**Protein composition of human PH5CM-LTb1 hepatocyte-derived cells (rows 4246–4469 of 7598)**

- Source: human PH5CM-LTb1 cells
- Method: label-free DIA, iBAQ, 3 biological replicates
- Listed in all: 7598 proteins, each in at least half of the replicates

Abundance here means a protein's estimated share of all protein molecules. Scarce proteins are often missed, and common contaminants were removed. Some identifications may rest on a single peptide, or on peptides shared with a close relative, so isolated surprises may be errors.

- SIRT5 NAD-dependent protein deacylase sirtuin-5, mitochondrial; 6 ppm
- TNPO2 Transportin-2; 6 ppm
- RFLNB Refilin-B; 6 ppm
- RIOK2 Serine/threonine-protein kinase RIO2; 6 ppm
- XIAP E3 ubiquitin-protein ligase XIAP; 6 ppm
- LRBA Lipopolysaccharide-responsive and beige-like anchor protein; 6 ppm
- KNOP1 Lysine-rich nucleolar protein 1; 6 ppm
- SHFL Shiftless antiviral inhibitor of ribosomal frameshifting protein; 6 ppm
- SOX17 Transcription factor SOX-17; 6 ppm
- CNOT4 CCR4-NOT transcription complex subunit 4; 5.9 ppm
- TMBIM1 Protein lifeguard 3; 5.9 ppm
- MAP4K5 Mitogen-activated protein kinase kinase kinase kinase 5; 5.9 ppm
- EAF1 ELL-associated factor 1; 5.9 ppm
- PTX3 Pentraxin-related protein PTX3; 5.9 ppm
- MAPT Microtubule-associated protein tau; 5.9 ppm
- DDX59 Probable ATP-dependent RNA helicase DDX59; 5.9 ppm
- VAMP5 Vesicle-associated membrane protein 5; 5.9 ppm
- KIF3B Kinesin-like protein KIF3B; 5.9 ppm
- F8A1 40-kDa huntingtin-associated protein; 5.9 ppm
- UBE4A Ubiquitin conjugation factor E4 A; 5.9 ppm
- ZFP36L1 mRNA decay activator protein ZFP36L1; 5.9 ppm
- ZC3H7B Zinc finger CCCH domain-containing protein 7B; 5.9 ppm
- FAM210A Protein FAM210A; 5.9 ppm
- TOM1L1 TOM1-like protein 1; 5.9 ppm
- FIGNL1 Fidgetin-like protein 1; 5.9 ppm
- PPT2 Lysosomal thioesterase PPT2; 5.9 ppm
- RABEPK Rab9 effector protein with kelch motifs; 5.9 ppm
- ITSN2 Intersectin-2; 5.9 ppm
- BCAR3 Breast cancer anti-estrogen resistance protein 3; 5.9 ppm
- PUM2 Pumilio homolog 2; 5.9 ppm
- BRD2 Bromodomain-containing protein 2; 5.9 ppm
- IRAK1 Interleukin-1 receptor-associated kinase 1; 5.9 ppm
- MED25 Mediator of RNA polymerase II transcription subunit 25; 5.9 ppm
- POGLUT3 Protein O-glucosyltransferase 3; 5.9 ppm
- INTS1 Integrator complex subunit 1; 5.9 ppm
- ABHD11 sn-1-specific diacylglycerol lipase ABHD11; 5.9 ppm
- OCC1 Overexpressed in colon carcinoma 1 protein; 5.9 ppm
- ACADS Short-chain specific acyl-CoA dehydrogenase, mitochondrial; 5.9 ppm
- NCOR2 Nuclear receptor corepressor 2; 5.9 ppm
- EHBP1L1 EH domain-binding protein 1-like protein 1; 5.8 ppm
- RFT1 Man(5)GlcNAc(2)-PP-dolichol translocation protein RFT1; 5.8 ppm
- CYP2S1 Cytochrome P450 2S1; 5.8 ppm
- RAB41 Ras-related protein Rab-41; 5.8 ppm
- HAUS5 HAUS augmin-like complex subunit 5; 5.8 ppm
- CDK8 Cyclin-dependent kinase 8; 5.8 ppm
- YTHDC2 3'-5' RNA helicase YTHDC2; 5.8 ppm
- ESRP2 Epithelial splicing regulatory protein 2; 5.8 ppm
- CIZ1 Cip1-interacting zinc finger protein; 5.8 ppm
- OSBPL11 Oxysterol-binding protein-related protein 11; 5.8 ppm
- PSME4 Proteasome activator complex subunit 4; 5.8 ppm
- POGLUT2 Protein O-glucosyltransferase 2; 5.8 ppm
- SPINDOC Spindlin interactor and repressor of chromatin-binding protein; 5.8 ppm
- CYBRD1 Plasma membrane ascorbate-dependent reductase CYBRD1; 5.8 ppm
- RFTN1 Raftlin; 5.8 ppm
- DNAJC19 Mitochondrial import inner membrane translocase subunit TIM14; 5.8 ppm
- CDC40 Pre-mRNA-processing factor 17; 5.8 ppm
- RAB24 Ras-related protein Rab-24; 5.8 ppm
- HEMK2 Methyltransferase HEMK2; 5.8 ppm
- SLC25A20 Mitochondrial carnitine/acylcarnitine carrier protein; 5.8 ppm
- CASP1 Caspase-1; 5.8 ppm
- CXorf38 Uncharacterized protein CXorf38; 5.8 ppm
- MRM1 rRNA methyltransferase 1, mitochondrial; 5.7 ppm
- TTF2 Transcription termination factor 2; 5.7 ppm
- NFKB1 Nuclear factor NF-kappa-B p105 subunit; 5.7 ppm
- ABCB7 Iron-sulfur clusters transporter ABCB7, mitochondrial; 5.7 ppm
- HDAC3 Histone deacetylase 3; 5.7 ppm
- NAT14 Probable N-acetyltransferase 14; 5.7 ppm
- PRSS23 Serine protease 23; 5.7 ppm
- LIPA Lysosomal acid lipase/cholesteryl ester hydrolase; 5.7 ppm
- DNAH8 Dynein axonemal heavy chain 8; 5.7 ppm
- MYO10 Unconventional myosin-X; 5.7 ppm
- PPL Periplakin; 5.7 ppm
- SVIP Small VCP/p97-interacting protein; 5.7 ppm
- SLC25A19 Mitochondrial thiamine pyrophosphate carrier; 5.7 ppm
- ITCH E3 ubiquitin-protein ligase Itchy homolog; 5.7 ppm
- GCC2 GRIP and coiled-coil domain-containing protein 2; 5.6 ppm
- CDC26 Anaphase-promoting complex subunit CDC26; 5.6 ppm
- CD58 Lymphocyte function-associated antigen 3; 5.6 ppm
- WAPL Wings apart-like protein homolog; 5.6 ppm
- ELOA Elongin-A; 5.6 ppm
- SLC4A2 Anion exchange protein 2; 5.6 ppm
- QSOX2 Sulfhydryl oxidase 2; 5.6 ppm
- STK25 Serine/threonine-protein kinase 25; 5.6 ppm
- MED30 Mediator of RNA polymerase II transcription subunit 30; 5.6 ppm
- VAMP4 Vesicle-associated membrane protein 4; 5.6 ppm
- FANCI Fanconi anemia group I protein; 5.6 ppm
- BAD Bcl2-associated agonist of cell death; 5.6 ppm
- SKIC2 Superkiller complex protein 2; 5.6 ppm
- PCBP3 Poly(rC)-binding protein 3; 5.6 ppm
- CDK17 Cyclin-dependent kinase 17; 5.6 ppm
- CEBPB CCAAT/enhancer-binding protein beta; 5.5 ppm
- DMAC1 Distal membrane-arm assembly complex protein 1; 5.5 ppm
- DHRS4 Dehydrogenase/reductase SDR family member 4; 5.5 ppm
- CAMSAP2 Calmodulin-regulated spectrin-associated protein 2; 5.5 ppm
- HMGCS2 Hydroxymethylglutaryl-CoA synthase, mitochondrial; 5.5 ppm
- ANAPC16 Anaphase-promoting complex subunit 16; 5.5 ppm
- RIOX2 Ribosomal oxygenase 2; 5.5 ppm
- SAP130 Histone deacetylase complex subunit SAP130; 5.5 ppm
- HDHD3 Haloacid dehalogenase-like hydrolase domain-containing protein 3; 5.5 ppm
- RING1 E3 ubiquitin-protein ligase RING1; 5.5 ppm
- VPS52 Vacuolar protein sorting-associated protein 52 homolog; 5.5 ppm
- PSMD10 26S proteasome non-ATPase regulatory subunit 10; 5.5 ppm
- NFIB Nuclear factor 1 B-type; 5.5 ppm
- MITD1 MIT domain-containing protein 1; 5.5 ppm
- EVA1A Protein eva-1 homolog A; 5.5 ppm
- VPS51 Vacuolar protein sorting-associated protein 51 homolog; 5.5 ppm
- RNF113A E3 ubiquitin-protein ligase RNF113A; 5.5 ppm
- LIMD1 LIM domain-containing protein 1; 5.5 ppm
- PIGK GPI-anchor transamidase; 5.5 ppm
- COG6 Conserved oligomeric Golgi complex subunit 6; 5.5 ppm
- ATG9A Autophagy-related protein 9A; 5.5 ppm
- ANAPC1 Anaphase-promoting complex subunit 1; 5.5 ppm
- OBSL1 Obscurin-like protein 1; 5.4 ppm
- CASP6 Caspase-6; 5.4 ppm
- GDE1 Glycerophosphodiester phosphodiesterase 1; 5.4 ppm
- MON2 Protein MON2 homolog; 5.4 ppm
- PACC1 Proton-activated chloride channel; 5.4 ppm
- LRSAM1 E3 ubiquitin-protein ligase LRSAM1; 5.4 ppm
- MICU1 Calcium uptake protein 1, mitochondrial; 5.4 ppm
- CHCHD4 Mitochondrial intermembrane space import and assembly protein 40; 5.4 ppm
- PARP12 Protein mono-ADP-ribosyltransferase PARP12; 5.4 ppm
- FASTKD2 FAST kinase domain-containing protein 2, mitochondrial; 5.4 ppm
- RBM33 RNA-binding protein 33; 5.4 ppm
- VPS33B Vacuolar protein sorting-associated protein 33B; 5.4 ppm
- ARLN Sarcoplasmic/endoplasmic reticulum calcium ATPase regulator ARLN; 5.4 ppm
- SYNJ1 Synaptojanin-1; 5.4 ppm
- NDRG1 Protein NDRG1; 5.4 ppm
- DOCK5 Dedicator of cytokinesis protein 5; 5.4 ppm
- PFKFB3 6-phosphofructo-2-kinase/fructose-2,6-bisphosphatase 3; 5.4 ppm
- TPP1 Tripeptidyl-peptidase 1; 5.4 ppm
- RBCK1 RanBP-type and C3HC4-type zinc finger-containing protein 1; 5.4 ppm
- LENG1 Leukocyte receptor cluster member 1; 5.4 ppm
- LRR1 Leucine-rich repeat protein 1; 5.4 ppm
- ARV1 Protein ARV1; 5.4 ppm
- CLASP2 CLIP-associating protein 2; 5.4 ppm
- GLRX Glutaredoxin-1; 5.4 ppm
- SLBP Histone RNA hairpin-binding protein; 5.4 ppm
- FAM241B Protein FAM241B; 5.4 ppm
- C1QTNF3 Complement C1q tumor necrosis factor-related protein 3; 5.4 ppm
- NOP9 Nucleolar protein 9; 5.4 ppm
- GTSE1 G2 and S phase-expressed protein 1; 5.4 ppm
- VPS53 Vacuolar protein sorting-associated protein 53 homolog; 5.4 ppm
- EI24 Etoposide-induced protein 2.4 homolog; 5.3 ppm
- UCKL1 Uridine-cytidine kinase-like 1; 5.3 ppm
- SPAST Spastin; 5.3 ppm
- ALKBH4 Alpha-ketoglutarate-dependent dioxygenase alkB homolog 4; 5.3 ppm
- EFNB1 Ephrin-B1; 5.3 ppm
- AKAP12 A-kinase anchor protein 12; 5.3 ppm
- MSH3 DNA mismatch repair protein Msh3; 5.3 ppm
- DCBLD2 Discoidin, CUB and LCCL domain-containing protein 2; 5.3 ppm
- PTCD1 Pentatricopeptide repeat-containing protein 1, mitochondrial; 5.3 ppm
- MSRA Mitochondrial peptide methionine sulfoxide reductase; 5.3 ppm
- TRIO Triple functional domain protein; 5.3 ppm
- PHF14 PHD finger protein 14; 5.3 ppm
- DPCD Protein DPCD; 5.3 ppm
- BST2 Bone marrow stromal antigen 2; 5.3 ppm
- SNUPN Snurportin-1; 5.3 ppm
- ANTXR1 Anthrax toxin receptor 1; 5.3 ppm
- SLC67A1 Solute carrier family 67 member A1; 5.3 ppm
- ITM2C Integral membrane protein 2C; 5.3 ppm
- ATL1 Atlastin-1; 5.3 ppm
- C5orf22 UPF0489 protein C5orf22; 5.3 ppm
- PPP2CA Serine/threonine-protein phosphatase 2A catalytic subunit alpha isoform; 5.3 ppm
- USP24 Ubiquitin carboxyl-terminal hydrolase 24; 5.3 ppm
- SELENOS Selenoprotein S; 5.3 ppm
- CEP131 Centrosomal protein of 131 kDa; 5.3 ppm
- C17orf75 Protein Njmu-R1; 5.3 ppm
- PARP2 Poly [ADP-ribose] polymerase 2; 5.3 ppm
- SLC26A2 Sulfate transporter; 5.3 ppm
- RNF149 E3 ubiquitin-protein ligase RNF149; 5.3 ppm
- EML3 Echinoderm microtubule-associated protein-like 3; 5.3 ppm
- ZNF24 Zinc finger protein 24; 5.2 ppm
- CDC42BPB Serine/threonine-protein kinase MRCK beta; 5.2 ppm
- NT5DC2 5'-nucleotidase domain-containing protein 2; 5.2 ppm
- MED10 Mediator of RNA polymerase II transcription subunit 10; 5.2 ppm
- TOR1A Torsin-1A; 5.2 ppm
- POLR3B DNA-directed RNA polymerase III subunit RPC2; 5.2 ppm
- ARFGEF1 Brefeldin A-inhibited guanine nucleotide-exchange protein 1; 5.2 ppm
- LRCH3 DISP complex protein LRCH3; 5.2 ppm
- ERCC2 General transcription and DNA repair factor IIH helicase subunit XPD; 5.2 ppm
- ZGPAT Zinc finger CCCH-type with G patch domain-containing protein; 5.2 ppm
- GOPC Golgi-associated PDZ and coiled-coil motif-containing protein; 5.2 ppm
- POLR3A DNA-directed RNA polymerase III subunit RPC1; 5.2 ppm
- DCAF6 DDB1- and CUL4-associated factor 6; 5.2 ppm
- PRKRIP1 PRKR-interacting protein 1; 5.2 ppm
- PEX5 Peroxisomal targeting signal 1 receptor; 5.2 ppm
- MAN2A1 Alpha-mannosidase 2; 5.2 ppm
- CDC42SE2 CDC42 small effector protein 2; 5.2 ppm
- GRPEL2 GrpE protein homolog 2, mitochondrial; 5.2 ppm
- METTL2A tRNA N(3)-cytidine methyltransferase METTL2A; 5.2 ppm
- CTDP1 RNA polymerase II subunit A C-terminal domain phosphatase; 5.2 ppm
- GTF2H5 General transcription factor IIH subunit 5; 5.2 ppm
- CBLL1 E3 ubiquitin-protein ligase Hakai; 5.2 ppm
- DNAJC1 DnaJ homolog subfamily C member 1; 5.2 ppm
- ORC4 Origin recognition complex subunit 4; 5.2 ppm
- RUSF1 RUS family member 1; 5.2 ppm
- HIRIP3 HIRA-interacting protein 3; 5.2 ppm
- SLC7A6 Y+L amino acid transporter 2; 5.2 ppm
- ACTR5 Actin-related protein 5; 5.2 ppm
- DLC1 Rho GTPase-activating protein 7; 5.2 ppm
- CYP24A1 1,25-dihydroxyvitamin D(3) 24-hydroxylase, mitochondrial; 5.2 ppm
- HINT3 Adenosine 5'-monophosphoramidase HINT3; 5.2 ppm
- SFSWAP Splicing factor, suppressor of white-apricot homolog; 5.2 ppm
- UBE2W Ubiquitin-conjugating enzyme E2 W; 5.1 ppm
- GLMN Glomulin; 5.1 ppm
- TDRKH Tudor and KH domain-containing protein; 5.1 ppm
- UPP1 Uridine phosphorylase 1; 5.1 ppm
- SNX11 Sorting nexin-11; 5.1 ppm
- CHD8 Chromodomain-helicase-DNA-binding protein 8; 5.1 ppm
- ETNPPL Ethanolamine-phosphate phospho-lyase; 5.1 ppm
- CCNYL1 Cyclin-Y-like protein 1; 5.1 ppm
- FBXO4 F-box only protein 4; 5.1 ppm
- TRAPPC8 Trafficking protein particle complex subunit 8; 5.1 ppm
- NAXD ATP-dependent (S)-NAD(P)H-hydrate dehydratase; 5.1 ppm
- RAPH1 Ras-associated and pleckstrin homology domains-containing protein 1; 5.1 ppm
- RNF126 E3 ubiquitin-protein ligase RNF126; 5.1 ppm
- ACSF2 Medium-chain acyl-CoA ligase ACSF2, mitochondrial; 5.1 ppm
- MRS2 Magnesium transporter MRS2 homolog, mitochondrial; 5.1 ppm
- ASMTL Probable bifunctional dTTP/UTP pyrophosphatase/methyltransferase protein; 5.1 ppm
- MTMR2 Phosphatidylinositol-3,5-bisphosphate 3-phosphatase MTMR2; 5.1 ppm
- GNB1L Guanine nucleotide-binding protein subunit beta-like protein 1; 5.1 ppm
- ABCC1 Multidrug resistance-associated protein 1; 5.1 ppm
- SGF29 SAGA-associated factor 29; 5.1 ppm
- WASHC4 WASH complex subunit 4; 5.1 ppm